Title: Neurospora crassa Nucleolar protein 56 (NCU06943)

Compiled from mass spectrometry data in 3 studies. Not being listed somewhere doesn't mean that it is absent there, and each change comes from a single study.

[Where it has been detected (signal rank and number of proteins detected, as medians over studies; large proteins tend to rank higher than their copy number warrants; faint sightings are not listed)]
mycelium | rank 200 of 3600 (1 study)
conidia | rank 290 of 3600 (1 study)
cultured cells | rank 310 of 3200 (2 studies, 160 to 460)